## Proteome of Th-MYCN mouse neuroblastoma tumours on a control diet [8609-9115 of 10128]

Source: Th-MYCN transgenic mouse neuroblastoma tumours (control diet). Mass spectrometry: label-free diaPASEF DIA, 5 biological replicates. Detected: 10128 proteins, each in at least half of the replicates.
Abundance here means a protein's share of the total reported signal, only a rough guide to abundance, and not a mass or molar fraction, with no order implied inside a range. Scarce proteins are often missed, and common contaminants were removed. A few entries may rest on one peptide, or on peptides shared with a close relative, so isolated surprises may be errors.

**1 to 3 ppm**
symbol	description
Aatk	Serine/threonine-protein kinase LMTK1
Abca3	Phospholipid-transporting ATPase ABCA3
Abcb1a	ATP-dependent translocase ABCB1
Abcg3	ATP-binding cassette sub-family G member 3
Abl1	Tyrosine-protein kinase ABL1
Acot5	Acyl-coenzyme A thioesterase 5
Acox2	Peroxisomal acyl-coenzyme A oxidase 2
Adam15	Disintegrin and metalloproteinase domain-containing protein 15
Adam9	Disintegrin and metalloproteinase domain-containing protein 9
Adcy5	Adenylate cyclase type 5
Adcy6	Adenylate cyclase type 6
Aif1l	Allograft inflammatory factor 1-like
Akap11	A kinase anchor protein 11
Akap5	A-kinase anchor protein 5
Akap6	A-kinase anchor protein 6
Akr1b7	Aldo-keto reductase family 1 member B7
Akr1d1	Aldo-keto reductase family 1 member D1
Aldoc	Fructose-bisphosphate aldolase C
Alg11	GDP-Man:Man(3)GlcNAc(2)-PP-Dol alpha-1,2-mannosyltransferase
Alyreffm4	Aly/REF export factor family member 12
Ankib1	Ankyrin repeat and IBR domain-containing protein 1
Ankrd13c	Ankyrin repeat domain-containing protein 13C
Ankrd16	Ankyrin repeat domain-containing protein 16
Ap5b1	AP-5 complex subunit beta-1
Ap5s1	Adaptor-related protein 5 complex, sigma 1 subunit
Apba2	Amyloid-beta A4 precursor protein-binding family A member 2
Apbb2	Amyloid beta precursor protein binding family B member 2
Apof	Apolipoprotein F
Aqp7	Aquaporin-7
Arhgap23	Rho GTPase-activating protein 23
Arhgap30	Rho GTPase-activating protein 30
Arhgap4	Rho GTPase activating protein 4
Arhgap44	Rho GTPase-activating protein 44
Arhgap9	ArhGAP9
Arhgef10	Rho guanine nucleotide exchange factor 10
Arhgef39	Rho guanine nucleotide exchange factor 39
Arpp21	cAMP-regulated phosphoprotein 21
Arr3	Arrestin-C
Arsg	Arylsulfatase G
Arsk	Arylsulfatase K
Asb7	Ankyrin repeat and SOCS box protein 7
Atg10	Ubiquitin-like-conjugating enzyme ATG10
Atxn7l2	Ataxin 7-like 2
B4galt5	Beta-1,4-galactosyltransferase 5
B4galt7	Beta-1,4-galactosyltransferase 7
B9d1	B9 domain-containing protein 1
Bard1	BRCA1-associated RING domain protein 1
Bbs5	BBSome complex member BBS5
Bfar	Bifunctional apoptosis regulator
Bhlha15	Class A basic helix-loop-helix protein 15
Bloc1s6	Biogenesis of lysosome-related organelles complex 1 subunit 6
Bltp1	Bridge-like lipid transfer protein family member 1
Bltp2	Bridge-like lipid transfer protein family member 2
Brip1	Fanconi anemia group J protein homolog
Brwd1	Bromodomain and WD repeat-containing protein 1
Btbd10	BTB/POZ domain-containing protein 10
Btd	Biotinidase
Btg2	Protein BTG2
Btk	Tyrosine-protein kinase BTK
Btnl9	Butyrophilin-like protein 9
C1qtnf6	Complement C1q tumor necrosis factor-related protein 6
Cacna1s	Voltage-dependent L-type calcium channel subunit alpha-1S
Capn10	Calpain-10
Card11	Caspase recruitment domain-containing protein 11
Casp8ap2	CASP8-associated protein 2
Cbln1	Cerebellin-1
Cby1	Protein chibby homolog 1
Ccdc102a	Coiled-coil domain-containing protein 102A
Ccdc126	Coiled-coil domain-containing protein 126
Ccnt2	Cyclin-T2
Ccser1	Serine-rich coiled-coil domain-containing protein 1
Cd302	CD302 antigen
Cd84	SLAM family member 5
Cdc6	Cell division control protein 6 homolog
Cdc7	Cell division cycle 7-related protein kinase
Cep104	Centrosomal protein of 104 kDa
Cep120	Centrosomal protein of 120 kDa
Cep128	Centrosomal protein of 128 kDa
Cep192	Centrosomal protein 192
Cep20	Centrosomal protein 20
Cep250	Centrosome-associated protein CEP250
Cep350	Centrosome-associated protein 350
Cep70	Centrosomal protein of 70 kDa
Ces1	Liver carboxylesterase 1
Ces3b	Carboxylesterase 3B
Cgn	Cingulin
Cgref1	Cell growth regulator with EF hand domain protein 1
Chl1	Neural cell adhesion molecule L1-like protein
Chn2	Chimaerin
Chpf2	Hexosyltransferase
Chst14	Carbohydrate sulfotransferase 14
Cinp	Cyclin-dependent kinase 2-interacting protein
Clec6a	C-type lectin domain family 6 member A
Clec7a	C-type lectin domain family 7 member A
Col5a2	Collagen alpha-2(V) chain
Colec12	Collectin-12
Cox11	Cytochrome c oxidase assembly protein COX11, mitochondrial
Cplx2	Complexin-2
Cptp	Ceramide-1-phosphate transfer protein
Crym	Ketimine reductase mu-crystallin
Csgalnact2	Chondroitin sulfate N-acetylgalactosaminyltransferase 2
Csmd1	CUB and sushi domain-containing protein 1
Csnk1g2	Casein kinase I isoform gamma-2
Csrnp3	Cysteine/serine-rich nuclear protein 3
Cstpp1	Centriolar satellite-associated tubulin polyglutamylase complex regulator 1
Ctnnd2	Catenin delta-2
Cyp11a1	Cholesterol side-chain cleavage enzyme, mitochondrial
Cyp2a5	Cytochrome P450 2A5
Cyp2c40	Cytochrome P450 2C40
Cyp2c55	Cytochrome P450 2C55
Cyp2d10	Cytochrome P450
Cyp2f2	Cytochrome P450 2F2
Cyp4v2	Cytochrome P450 4V2
D3Ertd751e	UPF0462 protein C4orf33 homolog
Dcp1b	mRNA-decapping enzyme 1B
Ddr1	Epithelial discoidin domain-containing receptor 1
Depdc1b	DEP domain-containing protein 1B
Depdc5	GATOR1 complex protein DEPDC5
Desi2	Deubiquitinase DESI2
Dhrs3	Short-chain dehydrogenase/reductase 3
Dhrs7c	Dehydrogenase/reductase SDR family member 7C
Dhrsx	Polyprenol dehydrogenase
Diaph2	Protein diaphanous homolog 2
Dlg5	Disks large homolog 5
Dnaaf9	Dynein axonemal assembly factor 9
Dnah11	Dynein axonemal heavy chain 11
Dnajb9	DnaJ homolog subfamily B member 9
Dnajc28	DnaJ homolog subfamily C member 28
Dnm3	Dynamin-3
Dnmt3b	DNA (cytosine-5)-methyltransferase 3B
Dot1l	Histone-lysine N-methyltransferase, H3 lysine-79 specific
Dus4l	tRNA-dihydrouridine(20a/20b) synthase [NAD(P)+]-like
Dusp12	Dual specificity protein phosphatase 12
Dusp8	Dual specificity protein phosphatase 8
Ebag9	Receptor-binding cancer antigen expressed on SiSo cells
Ermap	Erythroid membrane-associated protein
Etv3l	Ets variant 3-like
Evi5l	Ecotropic viral integration site 5 like
Exo1	Exonuclease 1
F5	Coagulation factor V
Faap24	Fanconi anemia core complex-associated protein 24
Fads3	Fatty acid desaturase 3
Fam171a2	Protein FAM171A2
Fam221a	Protein FAM221A
Fam234a	Protein FAM234A
Fanca	Fanconi anemia group A protein homolog
Fancg	Fanconi anemia group G protein homolog
Fancm	Fanconi anemia group M protein homolog
Fbxl17	F-box/LRR-repeat protein 17
Fbxl3	F-box/LRR-repeat protein 3
Fbxl4	F-box/LRR-repeat protein 4
Fbxo41	F-box only protein 41
Fbxw2	F-box/WD repeat-containing protein 2
Fbxw9	F-box/WD repeat-containing protein 9
Fcgbpl1	Mucin-2
Fcho1	F-BAR domain only protein 1
Fhip2b	FHF complex subunit HOOK-interacting protein 2B
Fhod3	FH1/FH2 domain-containing protein 3
Flywch2	FLYWCH family member 2
Fndc3b	Fibronectin type III domain-containing protein 3B
Foxn3	Forkhead box protein N3
Frrs1l	DOMON domain-containing protein FRRS1L
Fstl4	Follistatin-related protein 4
Gabpb1	GA-binding protein subunit beta-1
Galntl6	Polypeptide N-acetylgalactosaminyltransferase
Garnl3	GTPase-activating Rap/Ran-GAP domain-like protein 3
Gas2l3	GAS2-like protein 3
Ggcx	Vitamin K-dependent gamma-carboxylase
Ggt5	Glutathione hydrolase 5 proenzyme
Ghdc	GH3 domain-containing protein
Glrx2	Glutaredoxin-2, mitochondrial
Glyat	Glycine N-acyltransferase
Gm27029	Alanyl-tRNA editing protein Aarsd1
Gm45194	Predicted gene 45194
Gm5431	Predicted gene 5431
Gmcl1	Germ cell-less protein-like 1
Gngt2	Guanine nucleotide-binding protein G(I)/G(S)/G(O) subunit gamma-T2
Gp5	Platelet glycoprotein V
Gria2	Glutamate receptor 2
Grk3	G protein-coupled receptor kinase 3
Grn	Progranulin
Grtp1	Growth hormone-regulated TBC protein 1
Gtpbp3	5-taurinomethyluridine-[tRNA] synthase subunit GTPB3, mitochondrial
Gucy1a2	Guanylate cyclase soluble subunit alpha-2
Hacd1	Very-long-chain (3R)-3-hydroxyacyl-CoA dehydratase 1
Haghl	Hydroxyacylglutathione hydrolase-like protein
Heg1	Protein HEG homolog 1
Hfe	Hereditary hemochromatosis protein homolog
Hivep2	Transcription factor HIVEP2
Hps3	BLOC-2 complex member HPS3
Hps6	BLOC-2 complex member HPS6
Hsd3b7	3 beta-hydroxysteroid dehydrogenase type 7
Hsf2	Heat shock factor protein 2
Hvcn1	Voltage-gated hydrogen channel 1
Icoslg	ICOS ligand
Ids	Iduronate 2-sulfatase
Ifit1	Antiviral innate immune response effector IFIT1
Iftap	Intraflagellar transport-associated protein
Igfbp5	Insulin-like growth factor-binding protein 5
Ighv1-18	Immunoglobulin heavy variable V1-18
Igkv12-46	Immunoglobulin kappa variable 12-46
Igkv13-85	Immunoglobulin kappa chain variable 13-85
Igkv8-30	Immunoglobulin kappa chain variable 8-30
Iglon5	IgLON family member 5
Il1rn	Interleukin-1 receptor antagonist protein
Il6st	Interleukin-6 receptor subunit beta
Immp2l	Mitochondrial inner membrane protease subunit 2
Inafm2	InaF motif containing 2
Ing1	Inhibitor of growth protein 1
Ino80b	INO80 complex subunit B
Irag2	Inositol 1,4,5-triphosphate receptor associated 2
Irs1	Insulin receptor substrate 1
Itga3	Integrin alpha-3
Itgb1bp1	Integrin beta-1-binding protein 1
Itgb4	Integrin beta-4
Itpr2	Inositol 1,4,5-trisphosphate-gated calcium channel ITPR2
Jade3	Protein Jade-3
Jsrp1	Junctional sarcoplasmic reticulum protein 1
Kank4	KN motif and ankyrin repeat domain-containing protein 4
Kat2b	Histone acetyltransferase KAT2B
Kdm6b	Lysine-specific demethylase 6B
Kel	Kell blood group glycoprotein homolog
Kif21b	Kinesin-like protein KIF21B
Kirrel1	Kin of IRRE-like protein 1
Klhl24	Kelch-like protein 24
Kmt5b	Histone-lysine N-methyltransferase KMT5B
L3mbtl3	Lethal(3)malignant brain tumor-like protein 3
Lats1	Serine/threonine-protein kinase LATS1
Lca5	Lebercilin
Lcor	Ligand dependent nuclear receptor corepressor
Ldlrap1	Low density lipoprotein receptor adapter protein 1
Lgi2	Leucine-rich repeat LGI family member 2
Lgr5	Leucine-rich repeat-containing G-protein coupled receptor 5
Lig4	DNA ligase 4
Lingo3	Leucine-rich repeat and immunoglobulin-like domain-containing nogo receptor-interacting protein 3
Lipt1	Lipoyl amidotransferase LIPT1, mitochondrial
Loxl1	Lysyl oxidase homolog 1
Lratd2	LRAT domain containing 1
Lrr1	Leucine-rich repeat protein 1
Lsamp	Limbic system-associated membrane protein
Lypd1	Ly6/PLAUR domain-containing protein 1
Lyrm1	LYR motif-containing protein 1
Lyst	Lysosomal-trafficking regulator
Map3k12	Mitogen-activated protein kinase kinase kinase 12
Map3k5	Mitogen-activated protein kinase kinase kinase 5
Mapkap1	Target of rapamycin complex 2 subunit MAPKAP1
Mark4	MAP/microtubule affinity-regulating kinase 4
Mcph1	Microcephalin
Mdm4	Protein Mdm4
Me3	NADP-dependent malic enzyme, mitochondrial
Med29	Mediator of RNA polymerase II transcription subunit 29
Mettl22	Methyltransferase-like protein 22
Mfap3	Microfibril-associated glycoprotein 3
Mgam	Sucrase-isomaltase, intestinal
Mgat1	Alpha-1,3-mannosyl-glycoprotein 2-beta-N-acetylglucosaminyltransferase
Mgl2	Macrophage galactose N-acetyl-galactosamine specific lectin 2
Micos10	MICOS complex subunit Mic10
Mier3	Mesoderm induction early response protein 3
Miga1	Mitoguardin 1
Mindy4	Probable ubiquitin carboxyl-terminal hydrolase MINDY-4
Mks1	Tectonic-like complex member MKS1
Mlkl	Mixed lineage kinase domain-like protein
Mllt10	Protein AF-10
Mllt6	Myeloid/lymphoid or mixed-lineage leukemia; translocated to, 6
Mns1	Meiosis-specific nuclear structural protein 1
Mnt	Max-binding protein MNT
Mon1a	Vacuolar fusion protein MON1 homolog A
Morc1	MORC family CW-type zinc finger protein 1
Msantd4	Myb/SANT-like DNA-binding domain-containing protein 4
Mtg2	Mitochondrial ribosome-associated GTPase 2
Mthfs	5-formyltetrahydrofolate cyclo-ligase
Mto1	5-taurinomethyluridine-[tRNA] synthase subunit MTO1, mitochondrial
Mtrf1	Peptide chain release factor 1, mitochondrial
Mtrf1l	Peptide chain release factor 1-like, mitochondrial
Mtss2	Protein MTSS 2
Mtus1	Microtubule-associated tumor suppressor 1 homolog
Mybl2	Myb-related protein B
Myo10	Unconventional myosin-X
Naaa	N-acylethanolamine-hydrolyzing acid amidase
Nadsyn1	Glutamine-dependent NAD(+) synthetase
Nat14	Probable N-acetyltransferase 14
Nectin3	Nectin-3
Nfatc1	Nuclear factor of activated T cells, cytoplasmic, calcineurin dependent 1
Nfx1	Transcriptional repressor NF-X1
Nhs	NHS actin remodeling regulator
Nkain4	Sodium/potassium-transporting ATPase subunit beta-1-interacting protein 4
Nme6	Nucleoside diphosphate kinase 6
Nmnat3	Nicotinamide/nicotinic acid mononucleotide adenylyltransferase 3
Nphp1	Nephrocystin-1
Nprl3	GATOR1 complex protein NPRL3
Nrbp2	Nuclear receptor-binding protein 2
Nrxn1	Neurexin-1
Nt5dc1	5'-nucleotidase domain-containing protein 1
Ntrk2	BDNF/NT-3 growth factors receptor
Ntrk3	NT-3 growth factor receptor
Ogfod2	2-oxoglutarate and iron-dependent oxygenase domain-containing protein 2
Olfm4	Olfactomedin-4
Optn	Optineurin
Or13p3	Olfactory receptor Olfr1341
P01657	Ig kappa chain V-III region PC 2413
P01801	Ig heavy chain V-III region J606
P2rx7	P2X purinoceptor 7
Pacrgl	PACRG-like protein
Parp10	Protein mono-ADP-ribosyltransferase PARP10
Parvg	Gamma-parvin
Pcdh10	Protocadherin 10
Pclo	Protein piccolo
Pcnx3	Pecanex-like protein 3
Pde4d	Phosphodiesterase
Peg12	FRAT3
Peli1	E3 ubiquitin-protein ligase pellino homolog 1
Pfkfb2	6-phosphofructo-2-kinase/fructose-2,6-bisphosphatase 2
Pgap3	GPI-specific phospholipase A2-like PGAP3
Pgpep1	Pyroglutamyl-peptidase 1
Phldb2	Pleckstrin homology-like domain family B member 2
Piezo1	Piezo-type mechanosensitive ion channel component 1
Pign	GPI ethanolamine phosphate transferase 1
Pik3cd	Phosphatidylinositol 4,5-bisphosphate 3-kinase catalytic subunit delta isoform
Pimreg	Protein PIMREG
Pitpnm2	Membrane-associated phosphatidylinositol transfer protein 2
Pkd2	Polycystin-2
Plpp1	Phospholipid phosphatase 1
Plxdc2	Plexin domain-containing protein 2
Pm20d1	N-fatty-acyl-amino acid synthase/hydrolase PM20D1
Pnma8c	PNMA family member 8C
Polr1h	DNA-directed RNA polymerase I subunit RPA12
Pomk	Protein O-mannose kinase
Pomt2	Protein O-mannosyl-transferase 2
Ppp1r3f	Protein phosphatase 1 regulatory subunit 3F
Ppp3cc	Serine/threonine-protein phosphatase 2B catalytic subunit gamma isoform
Prelid3b	PRELI domain containing protein 3B
Prr11	Proline-rich protein 11
Prr14	Proline-rich protein 14
Psd2	PH and SEC7 domain-containing protein 2
Ptpn3	Tyrosine-protein phosphatase non-receptor type 3
Ptprn	Receptor-type tyrosine-protein phosphatase-like N
Q3TTL0	Uncharacterized protein C3orf38 homolog
Q9D2X8	Uncharacterized protein C8orf76 homolog
R3hdm1	R3H domain containing 1
Rab11a	Ras-related protein Rab-11A
Rab11fip5	Rab11 family-interacting protein 5
Rai14	Ankycorbin
Rasa2	Ras GTPase-activating protein 2
Rasa4	Ras GTPase-activating protein 4
Rb1cc1	RB1-inducible coiled-coil protein 1
Rbks	Ribokinase
Rbm47	RNA-binding protein 47
Rbm4b	RNA-binding protein 4B
Rcan2	Calcipressin-2
Rec114	Meiotic recombination protein REC114
Repin1	DNA-binding protein REPIN1
Retreg1	Reticulophagy regulator 1
Rfwd3	E3 ubiquitin-protein ligase RFWD3
Rgl1	Ral guanine nucleotide dissociation stimulator-like 1
Rgp1	RAB6A-GEF complex partner protein 2
Rhbdf2	Inactive rhomboid protein 2
Rhobtb3	Rho-related BTB domain-containing protein 3
Rictor	Rapamycin-insensitive companion of mTOR
Rimklb	Beta-citrylglutamate synthase B
Ripor2	Rho family-interacting cell polarization regulator 2
Rnasel	2-5A-dependent ribonuclease
Rnft2	RING finger and transmembrane domain-containing protein 2
Rpap2	Putative RNA polymerase II subunit B1 CTD phosphatase Rpap2
Rps27a	Ubiquitin-ribosomal protein eS31 fusion protein
Rrad	GTP-binding protein RAD
Rsrp1	Arginine/serine-rich protein 1
Rwdd3	RWD domain-containing protein 3
S100a16	Protein S100-A16
S100b	Protein S100-B
Scel	Sciellin
Scn2b	Sodium channel regulatory subunit beta-2
Sdsl	Serine dehydratase-like
Secisbp2	Selenocysteine insertion sequence-binding protein 2
Selenom	Selenoprotein M
Septin1	Septin-1
Serpina7	Thyroxine-binding globulin
Sesn1	Sestrin-1
Sfmbt1	Scm-like with four MBT domains protein 1
Sgca	Alpha-sarcoglycan
Sh3bp5l	SH3 domain-binding protein 5-like
Sh3d19	SH3 domain-containing protein 19
Shb	SH2 domain-containing adapter protein B
Siae	Sialate O-acetylesterase
Sinhcaf	SIN3-HDAC complex-associated factor
Sipa1l3	Signal-induced proliferation-associated 1-like protein 3
Sirt4	NAD-dependent protein lipoamidase sirtuin-4, mitochondrial
Slc23a2	Solute carrier family 23 member 2
Slc25a27	Mitochondrial uncoupling protein 4
Slc25a37	Mitoferrin-1
Slc25a40	Mitochondrial glutathione transporter SLC25A40
Slc35f1	Solute carrier family 35 member F1
Slc35g2	Solute carrier family 35 member G2
Slc36a1	Proton-coupled amino acid transporter 1
Slc38a9	Neutral amino acid transporter 9
Slc4a8	Electroneutral sodium bicarbonate exchanger 1
Slc7a7	Y+L amino acid transporter 1
Slc9a1	Sodium/hydrogen exchanger 1
Slc9a8	Sodium/hydrogen exchanger 8
Slit3	Slit homolog 3 protein
Smim10l3	Small integral membrane protein 10-like protein 3
Snapc3	snRNA-activating protein complex subunit 3
Snx29	Sorting nexin-29
Snx7	Sorting nexin 7
Sobp	Sine oculis-binding protein homolog
Sox4	Transcription factor SOX-4
Sp4	Transcription factor Sp4
Spdl1	Protein Spindly
Spice1	Spindle and centriole-associated protein 1
Spns1	Protein spinster homolog 1
Spp2	Secreted phosphoprotein 24
Srcin1	SRC kinase signaling inhibitor 1
Srsf12	Serine and arginine-rich splicing factor 12
Ssbp4	Single stranded DNA binding protein 4
Stac	SH3 and cysteine-rich domain-containing protein
Ston1	Stonin-1
Stx11	Syntaxin-11
Suco	SUN domain-containing ossification factor
Sult2a8	Sulfotransferase 2A8
Sys1	Protein SYS1 homolog
Syt17	Synaptotagmin-17
Syt4	Synaptotagmin-4
Taf1	Transcription initiation factor TFIID subunit 1
Taf1a	TATA box-binding protein-associated factor RNA polymerase I subunit A
Tango6	Transport and Golgi organization protein 6 homolog
Tbc1d31	TBC1 domain family member 31
Tbccd1	TBCC domain-containing protein 1
Tcaf2	TRPM8 channel-associated factor 2
Tcap	Telethonin
Tdrd1	Tudor domain-containing protein 1
Tdrd7	Tudor domain-containing protein 7
Tenm4	Teneurin-4
Tfpt	TCF3 fusion partner homolog
Tgfb1	Transforming growth factor beta-1 proprotein
Tgif1	Homeobox protein TGIF1
Thbs4	Thrombospondin-4
Thra	Thyroid hormone receptor alpha
Timp2	Metalloproteinase inhibitor 2
Tmbim1	Protein lifeguard 3
Tmcc3	Transmembrane and coiled-coil domain protein 3
Tmem135	Transmembrane protein 135
Tmem143	Transmembrane protein 143
TMEM229B	Transmembrane protein 229B
Tmem35b	Transmembrane protein 35B
Tmem39b	Transmembrane protein 39B
Tmem59	Transmembrane protein 59
Tmem63a	Mechanosensitive cation channel TMEM63A
Tmod4	Tropomodulin-4
Tpcn1	Two pore calcium channel protein 1
Tpd52l1	Tumor protein D53
Tpgs2	Tubulin polyglutamylase complex subunit 2
Traf3	TNF receptor-associated factor 3
Traf3ip1	TRAF3-interacting protein 1
Trafd1	TRAF-type zinc finger domain-containing protein 1
Traip	E3 ubiquitin-protein ligase TRAIP
Tram2	Translocating chain-associated membrane protein 2
Treml1	Trem-like transcript 1 protein
Triap1	TP53-regulated inhibitor of apoptosis 1
Trim26	Tripartite motif-containing protein 26
Trim46	Tripartite motif-containing protein 46
Trps1	Zinc finger transcription factor Trps1
Trpv2	Transient receptor potential cation channel subfamily V member 2
Tshz3	Teashirt zinc finger family member 3
Tstd2	Thiosulfate sulfurtransferase/rhodanese-like domain-containing protein 2
Ttbk2	Tau-tubulin kinase 2
Ttc14	Tetratricopeptide repeat protein 14
Ttc7a	Tetratricopeptide repeat protein 7A
Txnl4b	Thioredoxin-like protein 4B
Ubxn2b	UBX domain-containing protein 2B
Ugt1a6b	UDP-glucuronosyltransferase
Unc45b	Protein unc-45 homolog B
Unc79	UNC79
Usp12	Ubiquitin carboxyl-terminal hydrolase 12
Usp13	Ubiquitin carboxyl-terminal hydrolase 13
Usp29	Ubiquitin carboxyl-terminal hydrolase 29
Usp37	Ubiquitin carboxyl-terminal hydrolase 37
Usp40	Ubiquitin carboxyl-terminal hydrolase 40
Vav3	Guanine nucleotide exchange factor VAV3
Vldlr	Very low density lipoprotein receptor
Vps54	Vacuolar protein sorting-associated protein 54
Vrk2	Serine/threonine-protein kinase VRK2
Wdfy4	WD repeat- and FYVE domain-containing protein 4
Wdr19	WD repeat-containing protein 19
Wdr20	WD repeat-containing protein 20
Wee1	Wee1-like protein kinase
Wrap73	WD repeat-containing protein WRAP73
Wwp1	NEDD4-like E3 ubiquitin-protein ligase WWP1
Xirp1	
Xirp2	Xin actin-binding repeat-containing protein 2
Zbp1	Z-DNA-binding protein 1
Zbtb14	Zinc finger and BTB domain-containing protein 14
Zbtb7a	Zinc finger and BTB domain-containing protein 7A
Zc3h12c	Probable ribonuclease ZC3H12C
Zc3h3	Zinc finger CCCH domain-containing protein 3
Zcchc7	Zinc finger CCHC domain-containing protein 7
Zfp109	Zinc finger protein 109
Zfp397	Zinc finger protein 397
Zfp688	Zinc finger protein 688
Zfp971	Zinc finger protein 971
Zfpm1	Zinc finger protein ZFPM1
Zfr2	Zinc finger RNA binding protein 2
Zgrf1	5'-3' DNA helicase ZGRF1
Znf330	Zinc finger protein 330
Znf423	Zinc finger protein 423
Znf445	Zinc finger protein 445
Znf451	E3 SUMO-protein ligase ZNF451
Znf652	Zinc finger protein 652
Znf821	Zinc finger protein 821